TG 18:1_18:2_18:2;O

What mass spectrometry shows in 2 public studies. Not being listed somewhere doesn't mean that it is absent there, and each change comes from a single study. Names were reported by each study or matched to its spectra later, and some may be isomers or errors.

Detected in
  liver (Mus musculus) [1 study]
  liver tumor (Mus musculus) [1 study]
  blood plasma (Rattus norvegicus) [1 study]

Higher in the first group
  after meal vs before meal, control low-fat diet, in blood plasma of rats fed a low-fat control diet: 2.1-fold (n=10)
  after meal vs before meal, high-fat diet, in blood plasma of rats fed a high-fat diet: 4.1-fold (n=10)
  high-fat diet vs low-fat control diet, after meal, in blood plasma of rats fed a high-fat diet vs blood plasma of rats fed a low-fat control diet: 1.9-fold (n=10)